Homo sapiens ARHGAP42, Rho GTPase-activating protein 42

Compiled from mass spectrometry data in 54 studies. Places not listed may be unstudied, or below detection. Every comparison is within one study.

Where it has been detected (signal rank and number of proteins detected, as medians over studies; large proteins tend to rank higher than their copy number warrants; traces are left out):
- D283 Med cells	no. 1400 of 9600 (1 study)
- Mast97 cells	no. 2300 of 8700 (1 study)
- trophectoderm-like cells	no. 3000 of 8600 (1 study)
- kidney organoids	no. 2000 of 3500 (1 study)
- cardiac organoids	no. 2900 of 6600 (1 study)
- MAST109 cells	no. 3900 of 8700 (1 study)
- SCaBER cells	no. 3100 of 5400 (1 study)
- lentoid bodies	no. 4200 of 8700 (1 study)
- hESC-derived organoids	no. 3800 of 7200 (1 study)
- AsPC-1 cells	no. 3700 of 6700 (1 study)
- HaCaT cells (Homo sapiens with Human alphaherpesvirus 1)	no. 3500 of 5800 (1 study)
- iPSC-derived cardiac cells	no. 3900 of 6800 (1 study)
- HaCaT cells	no. 3600 of 5800 (1 study)
- granulosa cells	no. 3600 of 5700 (1 study)
- iPSC-derived cardiomyocytes	no. 4700 of 8600 (2 studies, 4200 to 5200)
- Calu-3 cells	no. 4300 of 7400 (1 study)
- KCNR cells	no. 4900 of 8700 (1 study)
- MDA-MB-231 cells	no. 4600 of 7900 (2 studies, 2900 to 6300)
- induced hepatocytes	no. 4100 of 5900 (1 study)
- SH-SY5Y cells	no. 5100 of 9000 (2 studies, 4100 to 6000)
- MEL202 R625G-DEG cells	no. 4800 of 7900 (1 study)
- embryoid bodies	no. 5300 of 9500 (1 study)
- kidney	no. 4300 of 6400 (1 study)
- WM239A cells	no. 4600 of 7200 (1 study)
- articular chondrocytes	no. 4700 of 7200 (1 study)
- induced pluripotent stem cells	no. 5100 of 8400 (2 studies, 4600 to 5600)
- HCT116 cells	no. 5800 of 11000 (1 study)
- Calu-3 cells (Homo sapiens with Severe acute respiratory syndrome coronavirus 2)	no. 4800 of 7400 (1 study)
- Caco-2 cells	no. 4900 of 7400 (1 study)
- Caco-2 cells (Homo sapiens with Severe acute respiratory syndrome coronavirus 2)	no. 5000 of 7400 (1 study)
- NB1 cells	no. 5400 of 8300 (2 studies, 3900 to 6800)
- Huh7 cells	no. 6400 of 10000 (2 studies, 5700 to 7100)

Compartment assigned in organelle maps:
- nucleus	NCI-H1975 cells
- cytosol	NCI-H2009 cells

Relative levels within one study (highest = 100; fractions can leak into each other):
- MDA-MB-157 cells 100, SUM149PT cells 88, HCC1143 cells 87, BT-20 cells 65, down to MCF7 cells 34
- MDA-MB-231 cells 100, HCC2157 cells 53, BT-549 cells 51, HCC1937 cells 41, down to MDA-MB-468 cells 35
- Kasumi-10 cells 100, SEM cells 93, DND-41 cells 90, 697 cells 87, down to COG-LL-394h cells 32
- fractions of neural stem cells: nucleus 100, whole 32, cytosol 27

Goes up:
- osteogenic induction for 14 days vs growth medium (day 0), mock control cells, in human ASC/TERT1 adipose-derived mesenchymal stem cells carrying an empty vector: 2.2× (n=3)
- EBV infection (2 days) vs uninfected, in primary B cells isolated from human peripheral blood and cultured: 1.7× (n=3)
- DMAG-17 (3 days) vs untreated, in proliferative early-passage human IMR90 lung fibroblasts: 1.7× (n=3)
- day 1 vs day 0 of neuronal differentiation, in H9 human embryonic stem cells differentiating into induced neurons by NGN2 induction: 1.5× (n=2)
- day 2 vs day 0 of neuronal differentiation, in H9 human embryonic stem cells differentiating into induced neurons by NGN2 induction: 2× (n=2)
- day 4 vs day 0 of neuronal differentiation, in H9 human embryonic stem cells differentiating into induced neurons by NGN2 induction: 3.3× (n=2)
- day 6 vs day 0 of neuronal differentiation, in H9 human embryonic stem cells differentiating into induced neurons by NGN2 induction: 3.2× (n=2); this study has 3 more such comparisons
- iPSC 201B7 vs parental dermal fibroblasts, in human induced pluripotent stem cells 201B7 vs human dermal fibroblasts HDF1388 in culture: quantified only in iPSC (n=3)
- day 3 of neuronal differentiation vs undifferentiated iPSCs, in human KOLF2.1J iPSCs differentiated into neurons in culture: 3× (n=5)
- day 4 of differentiation vs day 0 iPSCs, in human Ff-I01 iPSCs differentiated into hepatocyte-like cells in 2D culture: 3.4× (n=2)
- day 7 of differentiation vs day 0 iPSCs, in human Ff-I01 iPSCs differentiated into hepatocyte-like cells in 2D culture: 2.8× (n=3)
- day 9 of differentiation vs day 0 iPSCs, in human Ff-I01 iPSCs differentiated into hepatocyte-like cells in 2D culture: 2.2× (n=3)
- day 11 of differentiation vs day 0 iPSCs, in human Ff-I01 iPSCs differentiated into hepatocyte-like cells in 2D culture: 1.9× (n=3)
- day 13 of differentiation vs day 0 iPSCs, in human Ff-I01 iPSCs differentiated into hepatocyte-like cells in 2D culture: 1.6× (n=3)
- 48 h after enzymatic dissociation vs undissociated monolayer, in human induced pluripotent stem cell-derived retinal pigment epithelium monolayers: 1.5× (n=3)
- heterozygous USP7 knockout vs wild type, undifferentiated, in human SH-SY5Y neuroblastoma cells: 5× (n=3)
- heterozygous USP7 knockout vs wild type, differentiated, in human SH-SY5Y neuroblastoma cells: 4.7× (n=3)
- acidic pH 6.4 vs pH 7.4, both in hypoxia, in human SW1222 colorectal cancer cells: 1.8× (n=3)
- SW620 vs SW480 cells, in human SW620 colorectal adenocarcinoma cells vs human SW480 colorectal adenocarcinoma cells: 2× (n=3)

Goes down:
- SARS-CoV-2 infection (24 h) vs mock, in human Calu-3 cells: 1.3× (n=3)
- cortical organoids (IDMA medium) vs undifferentiated iPSCs, in 10-week cortical organoids differentiated from human induced pluripotent stem cells vs human induced pluripotent stem cells (UCLiOO017-A-1 line): quantified only in iPSC (n=3)
- day 14 of neuronal induction vs undifferentiated iPSCs, in human iPSC-derived cells carrying doxycycline-inducible NGN2, cultured feeder-free: quantified only in iPSC (n=3)
- day 17 of differentiation vs day 0, in human induced pluripotent stem cells differentiated into keratinocytes in culture: 1.6× (n=5)
- MALAT1 knockdown vs negative control, in human LM3 hepatocellular carcinoma cells: quantified only in control (n=3)
- doxycycline-induced CDS2 knockout vs DMSO vehicle, in human OMM2.5 uveal melanoma cells expressing Cas9 with a doxycycline-inducible CDS2 sgRNA: 1.6× (n=3)
- 12 h after enzymatic dissociation vs undissociated monolayer, in human induced pluripotent stem cell-derived retinal pigment epithelium monolayers: 3× (n=3)
- aging vs control, in human WI-38 fibroblast cells: 1.7×

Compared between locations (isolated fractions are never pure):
- nucleus vs whole cell input, in human neural stem cells: 2.8× higher (n=4)
- nucleus vs cytosol, in human neural stem cells: 3.4× higher (n=4)

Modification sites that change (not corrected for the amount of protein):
- S587 phosphorylation (A6NI28): 10% serum (10 min) vs untreated, in human DLD-1 cells: 2.5× higher (n=4)
- S587 phosphorylation (A6NI28): 10% serum (10 min) vs untreated, in human HaCaT cells: 15× higher (n=4)
- S587 phosphorylation (A6NI28): 10% serum (10 min) vs untreated, in human ML-1 cells: 5.2× higher (n=4)
- S600 phosphorylation (A6NI28): 10% serum (10 min) vs untreated, in human ML-1 cells: 26× higher (n=4)
- S683 phosphorylation (A6NI28): 10% serum (10 min) vs untreated, in human DLD-1 cells: 5.6× higher (n=4)
- S753 phosphorylation (A6NI28): 10% serum (10 min) vs untreated, in human ML-1 cells: 15× lower (n=4)
- S756 phosphorylation (A6NI28): 10% serum (10 min) vs untreated, in human ML-1 cells: 30× lower (n=4)
- Y376 phosphorylation (A6NI28): 10% serum (10 min) vs untreated, in human cardiac myocytes (HCM) in culture: 1.6× lower (n=4)
- Y376 tyrosine phosphorylation (A6NI28): CSK inhibitor (120 min) vs DMSO, in human DOHH2 B-cell lymphoma cells: 2.3× lower (n=3)
- Y376 phosphorylation (A6NI28): imatinib-resistant ImR vs parental K562, both drug-free, in human K562 chronic myeloid leukemia cells and their imatinib-resistant derivative ImR: 3.6× higher (n=4)
- Y792 phosphorylation (A6NI28): osimertinib-resistant AZR3 vs sensitive parental, both DMSO-treated, in human H1975 lung adenocarcinoma cells: 1.7× higher (n=3)
- Y792 phosphorylation (A6NI28): osimertinib-resistant AZR4 vs sensitive parental, both DMSO-treated, in human H1975 lung adenocarcinoma cells: 1.9× higher (n=3)
- Y792 phosphorylation (A6NI28): regorafenib, selumetinib, vemurafenib and GDC-0994 combination vs vehicle, in human SW620 colorectal carcinoma cells: 1.6× lower (n=2)